**Rattus norvegicus Lig4 – DNA ligase**

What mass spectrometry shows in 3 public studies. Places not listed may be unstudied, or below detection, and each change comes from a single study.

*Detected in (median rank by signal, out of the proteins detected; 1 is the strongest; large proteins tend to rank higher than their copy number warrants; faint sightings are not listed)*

• INS-1E cells | rank 5500 of 10000 (1 study)
• neurointermediate lobe of pituitary | rank 5100 of 7400 (2 studies, 4800 to 5300)

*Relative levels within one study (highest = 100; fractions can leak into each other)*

• fractions of INS-1E cells: cytoplasm 100, whole 48, membranes 33, nucleus 11

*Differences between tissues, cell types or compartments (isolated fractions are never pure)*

• cytoplasm vs total lysate, in Rattus norvegicus INS-1E cells: 1.6× higher (n=3)
• membrane fraction vs total lysate, in Rattus norvegicus INS-1E cells: 1.7× lower (n=3)